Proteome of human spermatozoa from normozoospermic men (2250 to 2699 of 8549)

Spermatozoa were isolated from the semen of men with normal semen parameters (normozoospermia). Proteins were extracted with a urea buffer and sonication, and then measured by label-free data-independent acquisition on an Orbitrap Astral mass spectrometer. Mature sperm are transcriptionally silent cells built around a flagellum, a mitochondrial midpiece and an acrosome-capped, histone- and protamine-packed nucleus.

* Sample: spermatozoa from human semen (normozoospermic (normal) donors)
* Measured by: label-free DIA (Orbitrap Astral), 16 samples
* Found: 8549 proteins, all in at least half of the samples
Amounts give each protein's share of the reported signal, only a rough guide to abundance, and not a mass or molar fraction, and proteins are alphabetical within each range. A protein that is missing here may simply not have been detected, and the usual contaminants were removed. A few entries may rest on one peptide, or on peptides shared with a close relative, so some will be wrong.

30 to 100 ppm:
ABCB8; ABCG4; ABHD11; ACACB; ACOT9; ACP6; ACSS2; ADAM2; ADAM21; ADSL; AFG1L; AGR2; AIMP1; AKAP14; ALG2; AMN1; ANKRD45; ANO10; AP1G2; AP1M2; AP1S2; AP3B1; AP3D1; AP4M1; AP4S1; AP5Z1; APOL4.
ARFGEF3; ARHGAP1; ARHGAP29; ARHGAP9; ARHGEF40; ARHGEF7; ARIH1; ARPC5; ASL; ATG5; ATP13A1; ATP2A3; ATP6AP2; ATP6V1C1; ATP6V1D; ATP6V1G1; ATP8A2; ATP8B3; ATRN; ATXN3; AUH; BBS1; BBS2; BBS5; BCKDHA; BET1L; BGN.
BIRC6; BNIP3L; BTBD16; BTN2A1; BUB3; C10orf67; C1orf185; C2orf81; CABS1; CAPN2; CASP6; CAT; CATSPER1; CATSPERZ; CCDC116; CCDC183; CDK5; CDK5RAP3; CEP70; CETN2; CFAP100; CFAP107; CFAP53; CFAP69; CFAP90; CFAP97D1; CFAP99.
CFL2; CHMP1B; CHMP2B; CIAO1; CIAO2B; CIMAP3; CLEC16A; CLN5; CMAS; CNEP1R1; CNFN; CNPY2; COG3; COG6; COPS2; COPS7A; COPS8; CORO1A; COX8A; CPO; CPTP; CRELD1; CSDE1; CSK; CTH; CTNNB1; CTPS1.
CTPS2; CTSG; CUL5; CYP1B1; CYP20A1; CYP4F8; CYSTM1; DAP3; DCTN5; DDHD1; DDX6; DEF6; DEFB104A; DHODH; DHRS1; DIS3; DMXL1; DNAAF5; DPEP2; DPYSL5; DYNC1I2; EFCAB9; EFEMP1; EFL1; EIF3G; EIF4E; EIF4G3.
ELP2; EPPK1; ERAP1; ERMP1; ERRFI1; EXOC2; EXOC4; EXOC7; EXOC8; FADS2; FAHD1; FAM120A; FAM209B; FAM210A; FAM228B; FAM3B; FAM78A; FAM91A1; FBP1; FBXO7; FGL1; FHL5; FKBP8; FPGT; FTHL17; GAGE7/GAGE12F/GAGE12G/…; GALE.
GALM; GALT; GET1; GLB1; GLG1; GLMN; GLT8D1; GMPR2; GNA11; GNB1; GORASP2; GPAA1; GPC2; GPR89A/GPR89B; GSPT2; GSS; GSTM1; GTF3C4; H1-2; HARS1; HBA1; HGH1; HLA-A; HNRNPA3; HNRNPC; HSCB; HSFY1.
HSPG2; HTRA2; ICA1; IFIH1; IFRD2; IFT22; IFT52; IFT57; IFT74; IGBP1; ILK; IMPDH1; IQCA1; IQCA1L; ISCA2; ISOC1; ITGB1; ITPA; IVNS1ABP; JAGN1; JMJD4; KIF13B; KIFBP; KLC4; KPNA1; L2HGDH; LCN2.
LETM2; LGALS3; LGALSL; LGSN; LHPP; LIMA1; LNPK; LRPPRC; LRRC18; LRRC52; LRRC57; LRRD1; LSM3; LSM8; LTV1; LY6K; LYRM4; M6PR; MAGT1; MAIP1; MAP2K1; MARCHF5; MCCC1; MCCC2; MGAM; MGST1; MICAL1.
MINDY3; MMAA; MMEL1; MOB4; MON2; MOSPD3; MPV17; MRI1; MSLN; MSRA; MT-ND1; MTTP; MUC2; MYO1E; NAALAD2; NAXD; NBAS; NCF2; NCKAP1; NCKAP1L; NDUFA12; NDUFA2; NDUFA3; NDUFAF6; NDUFS4; NDUFS5; NDUFV2.
NEK9; NFU1; NIF3L1; NLRX1; NPR3; NUBP1; NUDCD1; NUDCD3; NUDT3; NUDT4B; NUP214; OCIAD1; OCRL; OGA; OGFOD2; OGFR; OTULIN; OVCA2; OVCH2; P2RX4; PAOX; PARL; PCK2; PCLO; PDE10A; PDE6D; PDIA5.
PDK1; PDK4; PDZD8; PEX11G; PEX3; PGGT1B; PGS1; PHKA2; PI15; PIK3C2A; PIK3CB; PIKFYVE; PIP5K1A; PJVK; PLA2G4A; PM20D2; PNPO; POFUT2; POMGNT2; PPIL3; PPM1B; PPM1E; PRL; PRMT1; PSEN1; PSMG2; PTPN6.
PURA; RAB10; RAB3GAP2; RABEP2; RALGAPA1; RANBP17; RANGAP1; RCAN3; RELA; RHOT1; RHPN2; RIN3; RNF126; ROMO1; RPL10L; RPL24; RPL26; RPL31; RPL36A; RPL36AL; RPL37A; RPS15; RPS19; RPS6KA1; RRBP1; RRM1; RSPH10B2.
RTCB; RUSF1; S100A10; SAFB2; SCFD2; SCP2; SCRN2; SEC14L1; SEC23B; SEC24D; SEC31A; SEPTIN9; SERPINA1; SESN3; SGPL1; SGTA; SLC15A2; SLC25A22; SLC25A32; SLC25A37; SLC25A40; SLC37A4; SLTM; SMPD2; SNX1; SNX5; SNX6.
SNX8; SPAG11B; SPARC; SPATA24; SPATA7; SPMAP1; SPMAP2L; SPMIP10; SPMIP11; SPPL2C; SPTAN1; SPTBN1; SRM; SRP68; SRPK1; SSH3; STEAP4; STK11; STK24; STRADA; STX5; SUPV3L1; TACC2; TBCE; TEX35; TEX55; THUMPD3.
TLCD3A; TLE4; TMED1; TMED3; TMEM214; TMEM275; TMEM65; TMEM70; TNPO3; TOLLIP; TOMM20L; TPM4; TRADD; TRAPPC1; TRIM5; TRPM2; TSPO; TTC19; TTC21B; TTC22; TUBA1C; TYMP; UBA5; UBAC1; UBE2Z; UBE3C; UBR1.
UBTD2; UFL1; UPF1; USP47; VAPB; VPS13C; VPS16; VPS18; VPS25; WASHC4; WASHC5; WDR26; XRCC5; YKT6; ZG16B; ZMPSTE24; ZMYND10; ZW10.